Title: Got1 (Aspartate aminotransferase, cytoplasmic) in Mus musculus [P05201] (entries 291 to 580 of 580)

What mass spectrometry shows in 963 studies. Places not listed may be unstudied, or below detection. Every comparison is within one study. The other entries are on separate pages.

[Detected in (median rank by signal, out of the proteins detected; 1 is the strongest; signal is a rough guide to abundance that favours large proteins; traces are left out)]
- small intestine epithelium  no. 1100 of 4200 (2 studies, 900 to 1200)
- pelvis  no. 1300 of 6100 (1 study)
- skin  no. 850 of 2600 (4 studies, 450 to 1200)
- alveolar macrophages  no. 1100 of 4000 (1 study)
- late 2-cell embryo  no. 1200 of 5200 (2 studies, 540 to 2000)
- forearm bone  no. 1400 of 6400 (1 study)
- aortic root  no. 870 of 2400 (1 study)
- subcutaneous white adipose tissue  no. 1400 of 6100 (3 studies, 860 to 1600)
- B cells  no. 1400 of 6000 (3 studies, 650 to 1800)
- TtT/GF cells  no. 790 of 2000 (1 study)
- gonadal white adipocytes  no. 1600 of 7600 (1 study)
- lineage-negative bone marrow cells  no. 1100 of 4000 (1 study)
- preMegE bone marrow progenitors  no. 1200 of 4200 (1 study)
- cerebral microvessels  no. 870 of 2300 (1 study)
- blood serum  no. 540 of 840 (3 studies, 180 to 570)
- intestinal organoids  no. 1300 of 4600 (3 studies, 910 to 1600)
- MIN6 cells  no. 1400 of 5600 (2 studies, 810 to 2000)
- aorta  no. 1100 of 3600 (5 studies, 390 to 1700)
- morula  no. 1200 of 4300 (2 studies, 530 to 2000)
- calvaria  no. 1300 of 4600 (1 study)
- peritoneal exudate cells  no. 1400 of 4700 (1 study)
- lens  no. 1100 of 3100 (2 studies, 1000 to 1200)
- Pfa1 embryonic fibroblasts  no. 1000 of 2800 (1 study)
- mini-oocytes  no. 1500 of 6000 (1 study)
- preCFU-E bone marrow progenitors  no. 1300 of 4400 (1 study)
- femur  no. 1200 of 3700 (2 studies, 540 to 1900)
- embryo head  no. 1800 of 7400 (1 study)
- leukemia stem cells  no. 1700 of 6100 (2 studies, 1500 to 1800)
- epididymal white adipose tissue  no. 1500 of 4800 (5 studies, 860 to 1900)
- KPK cells  no. 1300 of 3700 (1 study)
- lacrimal gland  no. 860 of 1500 (1 study)
- hematopoietic progenitor cells  no. 1900 of 6600 (1 study)
- gonadal adipose tissue  no. 1900 of 6400 (1 study)
- aortic arch  no. 1100 of 1900 (2 studies, 960 to 1200)
- superior mesenteric artery  no. 1200 of 2400 (1 study)
- tail tendon  no. 1200 of 2300 (1 study)
- pulmonary artery smooth muscle cells  no. 1200 of 2200 (1 study)
- reticulocytes  no. 1100 of 2000 (1 study)
- Hoxb8-FL cells  no. 1300 of 2600 (1 study)
- colon epithelial cells  no. 1900 of 4700 (5 studies, 290 to 2500)
- colon crypt stem cells  no. 1100 of 1600 (1 study)
- colon absorptive progenitor cells  no. 1100 of 1600 (1 study)
- bone marrow monocytes  no. 1900 of 4100 (1 study)
- E0771 cells  no. 2300 of 6000 (1 study)
- mammary xenograft tumor (Homo sapiens with Mus musculus)  no. 2600 of 8100 (1 study)
- pancreatic ductal adenocarcinoma xenograft (Homo sapiens with Mus musculus)  no. 1600 of 2800 (1 study)
- lung adenocarcinoma cells  no. 2200 of 5500 (1 study)
- full-grown oocytes  no. 2000 of 4200 (1 study)
- intestinal crypts  no. 1900 of 3800 (2 studies, 1700 to 2000)
- oocytes  no. 1800 of 3600 (3 studies, 1300 to 2000)
- Hoxb8 progenitor cells  no. 2200 of 4800 (1 study)
- spermatocytes  no. 2700 of 7000 (1 study)
- round spermatids  no. 2700 of 6100 (2 studies, 2500 to 2900)
- cortical GFP-negative cells  no. 2200 of 3900 (2 studies, 2000 to 2300)
- blood basophils  no. 2200 of 3700 (1 study)
- Hoxb8-derived neutrophils  no. 2300 of 3900 (1 study)
- liver-recruited macrophages  no. 2700 of 4600 (1 study)
- colon epithelium (Mus musculus with Citrobacter rodentium)  no. 3700 of 6300 (1 study)

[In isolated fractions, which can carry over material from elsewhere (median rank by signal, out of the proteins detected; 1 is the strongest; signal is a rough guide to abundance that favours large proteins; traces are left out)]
- cerebral cortex, cytosol  no. 44 of 8200 (1 study)
- hippocampus, cytosol  no. 45 of 7800 (1 study)
- primary hepatocytes, culture medium  no. 33 of 2900 (1 study)
- heart left ventricle, soluble fraction  no. 41 of 3800 (1 study)
- cortical neuron neurites, neurites  no. 49 of 4500 (1 study)
- skeletal muscle, cytosol  no. 29 of 1500 (1 study)
- retina outer nuclear layer, outer nuclear layer  no. 44 of 3200 (1 study)
- hippocampus, soluble fraction  no. 30 of 1500 (1 study)
- retina photoreceptor segments, photoreceptor segments  no. 44 of 3000 (1 study)
- mesothelial cells, cytosol  no. 60 of 4200 (1 study)
- cancer-associated fibroblasts, culture medium  no. 65 of 3400 (1 study)
- cortical neuron soma, soma  no. 89 of 5800 (1 study)
- liver, cytoplasm  no. 97 of 6600 (1 study)
- skeletal muscle, soluble fraction  no. 71 of 3100 (1 study)
- small intestinal epithelial cells, cytosol  no. 93 of 4900 (1 study)
- cerebral cortex, synaptosomes  no. 130 of 6400 (2 studies, 91 to 160)
- synaptosomes  no. 78 of 2300 (2 studies, 65 to 92)
- striatum synaptosomes, synaptosomes  no. 86 of 2500 (1 study)
- hippocampus, P2 membrane fraction  no. 94 of 2900 (1 study)
- brain, synaptoneurosomes  no. 120 of 4300 (1 study)
- triceps brachii muscle, soluble fraction  no. 51 of 720 (1 study)
- brain, extracellular vesicles  no. 82 of 1700 (4 studies, 43 to 330)
- cortical cultures, culture medium (Mus musculus with Human alphaherpesvirus 1)  no. 100 of 2600 (1 study)
- cerebellar neurons, axons  no. 69 of 1100 (1 study)
- hepatocytes, culture medium  no. 79 of 1400 (1 study)
- retina, membranes  no. 140 of 4200 (1 study)
- brain, amyloid plaques  no. 56 of 610 (1 study)
- cortical cultures, culture medium  no. 120 of 2500 (1 study)
- hippocampus, synaptosomes  no. 150 of 3900 (6 studies, 100 to 310)
- striatum, extracellular vesicles  no. 74 of 790 (1 study)
- hippocampus, senile plaques  no. 42 of 250 (1 study)
- RAW264.7 cells, culture medium  no. 71 of 680 (1 study)
- liver, post-nuclear supernatant  no. 180 of 3800 (1 study)
- spinal cord, insoluble fraction  no. 180 of 3800 (1 study)
- cortical neurons, axons  no. 100 of 1100 (1 study)
- striatum, crude synaptosomes  no. 88 of 830 (1 study)
- C2C12 myotubes, culture medium  no. 110 of 1200 (1 study)
- brain and spinal cord, myelin  no. 210 of 4400 (1 study)
- heart, membranes  no. 190 of 3800 (2 studies, 140 to 240)
- brown adipocytes, mitochondria  no. 180 of 3200 (1 study)
- gastrocnemius muscle, soluble fraction  no. 210 of 4300 (1 study)
- cerebral cortex, synaptoneurosomes  no. 230 of 5500 (2 studies, 160 to 300)
- striatum, synaptosomes  no. 280 of 7800 (1 study)
- hippocampus, plaque penumbra 1  no. 61 of 360 (1 study)
- Renca cells, extracellular vesicles  no. 95 of 840 (1 study)
- brain, mitochondria  no. 160 of 2400 (3 studies, 140 to 290)
- MIN6 cells, culture medium  no. 110 of 1100 (1 study)
- hippocampus, plaque penumbra 2  no. 71 of 440 (1 study)
- bone marrow neutrophils, neutrophil extracellular traps  no. 230 of 4600 (1 study)
- hippocampus, FACS-sorted mossy fiber synaptosomes  no. 170 of 2400 (1 study)
- striatum, synaptic mitochondria  no. 110 of 1000 (1 study)
- Tm1 cells, culture medium  no. 110 of 940 (1 study)
- bone marrow neutrophils, neutrophil extracellular traps (Mus musculus with SFTS virus)  no. 230 of 4200 (1 study)
- brain, membranes  no. 220 of 3700 (4 studies, 23 to 680)
- inferior colliculus, synaptosome-enriched P2 fraction  no. 260 of 4700 (1 study)
- MH-S cells, extracellular vesicles  no. 250 of 4300 (1 study)
- dental epithelium, cytoplasm  no. 110 of 790 (1 study)
- brain, synaptic vesicles  no. 220 of 3100 (1 study)
- bone marrow-derived macrophages, culture medium  no. 140 of 1200 (1 study)
- triceps brachii muscle, myofibrillar fraction  no. 85 of 460 (1 study)
- embryonic stem cells, cytosol  no. 230 of 3300 (1 study)
- 9091 pancreatic cancer cells, culture medium  no. 220 of 2700 (1 study)
- embryonic fibroblasts, culture medium  no. 200 of 2300 (2 studies, 130 to 270)
- embryonic fibroblasts, cytoplasm  no. 190 of 2000 (1 study)
- cerebral cortex, synaptic fraction  no. 170 of 1700 (1 study)
- liver, membranes  no. 250 of 3500 (1 study)
- brain, synaptosomes  no. 180 of 1800 (1 study)
- Melan-a cells, culture medium  no. 120 of 850 (1 study)
- hepatic stellate cells, cytosol  no. 250 of 3100 (1 study)
- stem cells, chromatin  no. 310 of 4300 (1 study)
- striatum, synaptic membranes  no. 250 of 2700 (2 studies, 200 to 300)
- brain, ribosomes  no. 95 of 340 (1 study)
- primary neurons, culture medium  no. 120 of 470 (1 study)
- cortical neurons, membranes  no. 250 of 1900 (1 study)
- fibroblasts, culture medium  no. 260 of 1900 (2 studies, 130 to 380)
- skeletal muscle, insoluble fraction  no. 250 of 1800 (1 study)
- brain endothelial cells, culture medium  no. 270 of 2000 (1 study)
- 8661 pancreatic cancer cells, culture medium  no. 320 of 2600 (1 study)
- astrocytes, culture medium  no. 370 of 3400 (1 study)
- bone marrow c-Kit+ cells, culture medium  no. 200 of 1000 (1 study)
- embryonic stem cells, nucleus  no. 420 of 4200 (1 study)
- brain microvessels, microvascular fragments  no. 630 of 9100 (1 study)
- heart, mitochondria  no. 240 of 1300 (5 studies, 100 to 320)
- C2C12 cells, cytoplasm  no. 550 of 6900 (1 study)
- brain endothelial cells, extracellular vesicles  no. 490 of 4900 (1 study)
- forebrain, integral membranes  no. 330 of 1900 (1 study)
- dental epithelium, nucleus  no. 340 of 2000 (1 study)
- skeletal muscle, integral membranes  no. 250 of 1100 (1 study)
- cerebellum, synaptic membranes  no. 420 of 3000 (1 study)
- SCLC cells, extracellular vesicles  no. 370 of 2300 (1 study)
- bone marrow, cytoplasm  no. 660 of 7300 (1 study)
- primary myoblasts, cytoplasm  no. 500 of 3800 (1 study)
- dermal microvascular endothelial cells, extracellular vesicles  no. 470 of 3300 (1 study)
- skeletal muscle, myofibrillar fraction  no. 280 of 1100 (1 study)
- gonadal white adipocytes, culture medium  no. 720 of 6900 (1 study)
- primary hepatocytes, insoluble fraction  no. 420 of 2200 (1 study)
- reprogrammed hepatocytes, culture medium  no. 380 of 1700 (1 study)
- brain, nucleus  no. 510 of 3100 (1 study)
- T-cell blasts, T-cell immunological synaptosomes  no. 560 of 3300 (1 study)
- prefrontal cortex, synaptic membranes  no. 540 of 3100 (1 study)
- brain, myelin  no. 400 of 1600 (1 study)
- liver, mitochondria  no. 500 of 2500 (2 studies, 430 to 560)
- iKras PDAC cells, OOPS organic phase  no. 520 of 2600 (1 study)
- MC3T3-E1 cells, matrix vesicles  no. 440 of 1600 (1 study)
- hippocampus, synaptic membranes  no. 640 of 2900 (1 study)
- pancreatic cancer cells, culture medium  no. 650 of 2800 (1 study)
- heart, decellularized extracellular matrix  no. 660 of 2600 (1 study)
- kidney, extracted fraction  no. 660 of 2300 (1 study)
- T-cell blasts, exosomes  no. 870 of 3100 (1 study)
- liver, nucleus  no. 820 of 2800 (1 study)
- embryonic fibroblasts, membranes  no. 970 of 3700 (1 study)
- frontal cortex, synaptosomes  no. 890 of 3000 (1 study)
- mesothelial cells, membranes  no. 1600 of 6000 (1 study)
- embryonic stem cells, chromatin  no. 2000 of 7900 (1 study)
- bone marrow, membranes  no. 2200 of 8500 (1 study)

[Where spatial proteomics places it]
- plasma membrane (UniProt gives cytoplasm)  cortical neurons, primary neurons
- cytosol  E14TG2a cells
- cytoplasm  liver

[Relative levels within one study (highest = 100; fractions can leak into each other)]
- blastocyst 100, morula 5
- spleen 100, kidney 82, thymus 80, lung 39
- blastocyst 100, morula 24, 4-cell embryo 21, late 2-cell embryo 19, down to MII oocytes 17
- BV-2 cells 100, cultured microglia 87, microglia 37
- brain 100, liver 78, kidney 32
- heart 100, skeletal muscle 57, brain 33, liver 9, down to gonadal adipose tissue 1
- dorsal spinal cord 100, sciatic nerve 66, dorsal root ganglion 26, paw skin 17
- fractions of neural stem cells: cytosol 100, whole 45, nucleus 5
- rod photoreceptors 100, cone photoreceptors 95, retina 35
- fractions of 4T1 cells: motile vesicles 100, large extracellular vesicles 39, 2800 g pellet 34, blebbisomes 20, down to small extracellular vesicles 13

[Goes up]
- primary B cells from mouse lymph nodes | MYCi361 vs untreated, both activated | 1.6-fold (n=3)
- splenic CD23+ B cells from mice, purified and stimulated in vitro | TLR9 ligand added vs none, in wild-type B cells stimulated with anti-IgM and anti-CD40 | 1.9-fold (n=4)
- splenic CD23+ B cells from mice, purified and stimulated in vitro | TLR9 ligand added vs none, in Rock1 knockout B cells stimulated with anti-IgM and anti-CD40 | 1.9-fold (n=4)
- biceps femoris muscle of young mice | voluntary wheel running vs sedentary, male mice at ZT16 | 1.6-fold (n=3)
- blastocysts from C57BL/6J female x PWK/PhJ male mice, cultured in vitro from 8-cell embryos vs full-grown oocytes of C57BL/6J female mice | blastocyst vs full-grown oocyte | 230-fold (n=2)
- blood plasma of C57BL/6 (Black) mice | 5 days after Trypanosoma brucei brucei infection vs before infection, in control Black mice | 12-fold (n=4)
- blood plasma of haptoglobin-knockout mice | 5 days after Trypanosoma brucei brucei infection vs before infection, in haptoglobin-knockout mice | 9.9-fold (n=4)
- blood plasma of C57BL/6 (Black) mice | 12 days after Trypanosoma brucei brucei infection vs before infection, in control Black mice | 2.7-fold (n=3)
- blood plasma of haptoglobin-knockout mice | 12 days after Trypanosoma brucei brucei infection vs before infection, in haptoglobin-knockout mice | 3.3-fold (n=3)
- brain of C57BL/6J mice | 4 weeks vs 1 week of age | 4.2-fold (n=9)
- cerebrospinal fluid of mice | 18 months vs 3 months of age, A30P transgenic | 1.7-fold (n=6)
- mouse embryonic fibroblasts and early iPSC colonies during reprogramming with Yamanaka factors | day 3 vs day 0 of reprogramming, wild-type | 2.2-fold (n=3)
- mouse embryonic fibroblasts and early iPSC colonies during reprogramming with Yamanaka factors | day 3 vs day 0 of reprogramming, CYLD-deficient | 1.7-fold (n=3)
- epididymal visceral white adipose tissue of mice | 8 weeks high-fat diet vs 8 weeks regular chow | 6-fold (n=5)
- epididymal visceral white adipose tissue of mice | 4 weeks high-fat diet then 4 weeks chow vs 8 weeks regular chow | 5.8-fold (n=5)
- medium conditioned for 24 h by gonadal white adipose tissue adipocytes from high-fat-diet-fed mice | medium from Atg7 knockout adipocytes vs medium from wild type adipocytes, both on high-fat diet | 1.6-fold (n=4)
- ultrapure mitochondria isolated from hearts of 17-week-old mice | Ssbp1 knockout vs control | 1.6-fold (n=5)
- cultured mouse keratinocytes co-cultured with dermal fibroblasts | Foxn1 overexpression vs GFP control, both in normoxia | 1.5-fold
- kidney of C57BL/6J mice | 4 weeks vs 1 week of age | 3.1-fold (n=10)
- mitochondria isolated from liver of adult C3H/HeJ mice | DEN-induced tumor vs saline-treated liver | 1.6-fold (n=8)
- mitochondria isolated from liver of adult C3H/HeJ mice | DEN-induced tumor vs nontumor tissue of DEN-treated mice | 1.9-fold (n=9)
- liver of BALB/c nude mice | SEKI melanoma xenograft cachexia vs tumour-free controls, males | 1.4-fold (n=2)
- liver of male C57BL/6 mice | NPLC0393 vs no NPLC0393, both with CCl4 | 1.4-fold (n=3)
- liver of C57BL/6J mice | 4 weeks vs 1 week of age | 1.6-fold (n=10)
- liver of mice | Suox knockout vs wild type | 1.6-fold (n=5)
- liver of mice | liver-specific Lonp1 knockout vs wild type | 1.7-fold (n=3)
- liver of male C57BL/6J mice | cold (5 °C) vs thermoneutral (30 °C), 3 weeks | 1.7-fold (n=8)
- liver of mice | long-acting glucagon analogue vs vehicle, chow diet | 3.5-fold (n=4)
- liver of mice | long-acting glucagon analogue vs vehicle, wild type on high-fat diet | 3.5-fold (n=4)
- cultured primary mouse mast cells | IgE, IL-4 and IL-33 vs untreated | 1.5-fold (n=4)
- matrix vesicles isolated from extracellular matrix of MC3T3-E1 mouse osteoblast cultures | day 21 vs day 7 of osteogenic differentiation | 1.4-fold (n=3)
- allograft tumors of mouse melanoma cells grown in C57BL/6 mice | Ndufs4 knockout vs non-targeting control | 1.5-fold (n=4)
- CD11b-positive microglia isolated from cerebrum of mice | APP NL-G-F knock-in vs wild type, 6 months old | 1.7-fold (n=3)
- CD11b-positive microglia isolated from cerebrum of mice | APP NL-G-F knock-in vs wild type, 12 months old | 2-fold (n=3)
- SILAC heavy-labelled mouse MIN6 insulinoma cells | obese-mouse adipocyte EVs (ultracentrifugation) vs vehicle | 1.6-fold (n=4)
- oocyte-like cells (mini-oocytes) induced in culture from mouse embryonic stem cells vs fully grown oocytes collected from ovaries of mice | 4F mini-oocytes (day 21) vs in vivo fully grown oocytes | 1.9-fold (n=3)
- mouse prostate cancer MPC3 cells | RNF185 shRNA knockdown vs empty pLKO vector control | 1.6-fold (n=3)
- mouse NIH-3T3 fibroblasts | valinomycin vs vehicle | 2.4-fold (n=3)
- pancreatic islets of female mice | beta-cell Vps41 knockout vs floxed control | 3.4-fold (n=3)
- sorted male germ cells from mouse testis | round spermatids vs late diplotene spermatocytes | 2.2-fold (n=3)
- sciatic nerve of C57BL/6J mice | 14-week-old vs 4-week-old females | 1.9-fold (n=3)
- subcutaneous white adipose tissue of male C57BL/6J mice | cold (5 °C) vs thermoneutral (30 °C), 3 weeks | 1.7-fold (n=5)
- testis of 11-month-old male mice | human aromatase overexpression (AROM+) vs wild type | 2.7-fold (n=3)

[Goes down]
- myelin purified from brains of mice | Fa2h knockout vs wild type, at 13 months of age | 1.5-fold (n=3)
- C2C12 mouse myoblast cell lysates | Igf2 GGCT motif deletion vs wild type | 1.5-fold
- primary CD4+ T cells from mice transduced with an empty vector | CD3/CD28 activation for 48 h vs non-stimulated, empty vector | 1.7-fold (n=4)
- cochleae of male BALB/c mice vs cochleae of adult male BALB/c mice | neonatal vs normal-hearing adult | 5.4-fold (n=3)
- EpCAM+ colonic epithelial cells sorted from distal colon of C57BL/6 mice | wild-type C. rodentium-attached cells (6 dpi) vs uninfected | 4.1-fold (n=3)
- EpCAM+ colonic epithelial cells sorted from distal colon of C57BL/6 mice | CRM12 C. rodentium-attached cells (6 dpi) vs uninfected | 3.4-fold (n=3)
- EpCAM+ colonic epithelial cells sorted from distal colon of C57BL/6 mice | C. rodentium-attached vs non-attached cells, wild-type infection at 6 dpi | 1.5-fold (n=3)
- mouse embryonic fibroblasts and early iPSC colonies during reprogramming with Yamanaka factors | CYLD-deficient vs wild-type, day 3 of reprogramming | 2.9-fold (n=3)
- mouse embryonic fibroblasts and early iPSC colonies during reprogramming with Yamanaka factors | CYLD-deficient vs wild-type, day 4 of reprogramming | 3-fold (n=3)
- mouse embryonic stem cells (E14TG2a) differentiated towards epiblast-like cells | 48 h of epiblast-like cell induction vs untreated | 1.6-fold (n=4)
- mouse embryonic stem cell-derived gastruloids | 48 h vs 0 h | 1.9-fold (n=3)
- mouse embryonic stem cell-derived gastruloids | 72 h vs 0 h | 1.7-fold (n=3)
- mouse embryonic stem cell-derived gastruloids | 96 h vs 0 h | 1.6-fold (n=3)
- mouse embryonic stem cell-derived gastruloids | 120 h vs 0 h | 1.8-fold (n=3)
- hearts of 26-day-old Bud23 fl/fl mice | Bud23 knockout (Mck-Cre) vs Cre-negative littermate control | 1.5-fold (n=3)
- hearts of mice | AAV wild-type Rbm20 vs PBS, in wild-type mice | 1.4-fold (n=4)
- intestinal epithelial cells isolated from the colon of mice | wild-type Citrobacter rodentium infection vs uninfected | 1.6-fold (n=2)
- kidney of adult mice | unilateral ureteral obstruction vs sham operation | 2.1-fold (n=5)
- liver of LAP-tTA/tetO-MYC mice | MYC-driven hepatocellular carcinoma (MYC on) vs normal liver (MYC off) | 1.8-fold (n=9)
- liver of adult Nr3c1 fl/fl mice | hepatocyte GR knockout vs GFP control, fed at zeitgeber time 18 | 1.6-fold (n=6)
- livers of adult female mice after 24 h fasting | hepatocyte Tsc1 knockout with RagA GTP vs wild type | 1.9-fold (n=4)
- liver of mice | advanced NASH (fibrotic) vs normal | 1.6-fold (n=8)
- liver of adult mice | ACE2 knockout vs wild type | 1.4-fold (n=4)
- liver of adult male mice | fast food-mimicking diet vs low-fat diet, both at 22 °C for 24 weeks | 1.8-fold (n=6)
- mouse MBEC4 brain microvascular endothelial cells | GCN2iB vs DMSO, in normal arginine medium | 1.7-fold (n=3)
- mouse MH22a hepatoma cells | tirapazamine-resistant subline (kept in 5 µM tirapazamine) vs parental line | 1.7-fold (n=3)
- conditioned medium of cultured pancreatic cancer cells derived from KPCP mouse tumors | BB94 vs DMSO | 2.4-fold (n=3)
- right ventricle of mice | Pkp2 conditional knockout vs control | 1.9-fold (n=5)
- flow-sorted splenic CD4+ T cells from Plasmodium chabaudi-infected mice at day 6 of infection | activated (CD11a-positive) vs control (CD11a-negative) CD4+ T cells, in wild-type mice | 1.8-fold (n=3)

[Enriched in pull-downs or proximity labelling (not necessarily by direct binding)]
- BiCAP GFP-trap pull-downs of FAM134B1-Venus fragment complexes from C2C12 myotubes | doxycycline-induced V2 complementation vs no doxycycline | 4.1-fold (n=4)
- biotin-labeled proteins enriched from mouse cerebellum after in vivo photo-proximity labeling with GRID2 nanobody Nb381-DBF and labeling reagent 2 | light irradiation (100 mA) vs no light | 3.6-fold (n=2)
- anti-HA lysosome immunoprecipitates from mouse Neuro-2a neuroblastoma cells | TMEM192-3xHA anti-HA LysoIP vs untagged background, cells without human APOE | 28-fold (n=3)
- anti-HA lysosome immunoprecipitates from mouse Neuro-2a neuroblastoma cells | TMEM192-3xHA anti-HA LysoIP vs untagged background, cells expressing human APOE3 | 21-fold (n=3)
- anti-HA lysosome immunoprecipitates from mouse Neuro-2a neuroblastoma cells | TMEM192-3xHA anti-HA LysoIP vs untagged background, cells expressing human APOE4 | 15-fold (n=3)
- streptavidin pull-downs of TurboID-biotinylated proteins from mouse N2a neuroblastoma cells stably expressing TurboID, labelled with 50 µM biotin for 30 min | BIN1 isoform 1-TurboID vs cytosolic TurboID proximity labeling | 2-fold (n=3)

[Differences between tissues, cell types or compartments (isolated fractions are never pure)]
- extracellular vesicles from mouse 4T1 breast cancer cells | MoVes vs small EVs | 8.8-fold higher (n=3)
- extracellular vesicles from mouse 4T1 breast cancer cells | MoVes vs large EVs | 2.3-fold higher (n=3)
- Mus musculus | brain capillary fraction vs whole brain lysate | 10-fold lower (n=4)
- Mus musculus | isolated brain endothelial cells vs full brain tissue | 9.8-fold lower (n=4)
- Mus musculus | cTECs vs mTECs | 1.5-fold higher (n=3)
- Mus musculus | dorsal spinal cord vs dorsal root ganglia | 3.9-fold higher (n=6)
- fractions of E14 mouse embryonic stem cells | nuclear extract vs cytosolic fraction | 6.6-fold lower (n=2)
- Mus musculus | heart vs skeletal muscle | 1.5-fold higher (n=4)
- Mus musculus ribosomes | kidney vs liver | 2.2-fold lower (n=4)
- Mus musculus | kidney vs brain | 2.4-fold lower (n=2)
- Mus musculus | kidney vs brain | 3.1-fold lower (n=2)
- Mus musculus nuclear extract | kidney vs liver, ZT4 | 2.3-fold lower (n=3)
- Mus musculus nuclear extract | kidney vs liver, ZT10 | 3.6-fold lower (n=3)
- heart tissue of mice | left atrium vs left ventricle | 1.6-fold lower (n=3)
- Mus musculus | Lgr5-high cells vs Lgr5-low cells | 1.5-fold lower (n=12)
- hepatocytes sorted by CD73 and E-cadherin from mouse liver | lobule layer 8 vs lobule layer 1 | 4.5-fold higher (n=5)
- Mus musculus | liver vs brain | 1.7-fold lower (n=2)
- Mus musculus | liver vs brain | 1.3-fold lower (n=2)
- Mus musculus | lung vs kidney | 2.3-fold lower (n=3)
- Mus musculus nuclear extract | lung vs liver, ZT10 | 9.6-fold lower (n=3)
- mouse neural stem cells | nucleus vs whole cell input | 8.9-fold lower (n=4)
- mouse neural stem cells | nucleus vs cytosol | 20-fold lower (n=4)
- Mus musculus | sorted mast cells vs total peritoneal exudate cells | 2.3-fold higher (n=6)
- heart tissue of mice | right atrium vs right ventricle | 1.6-fold lower (n=3)
- myosin-heavy-chain-immunolabeled, laser-microdissected skeletal muscle fibers from soleus and tibialis anterior of wild-type mice | type IIx vs type IIb fibers | 9.7-fold higher (n=13)

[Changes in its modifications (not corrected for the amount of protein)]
- S138 phosphorylation (P05201): cortex of 4-6 week-old mice | TrkC D240A;D242A knock-in vs wild type | 1.3-fold lower (n=4)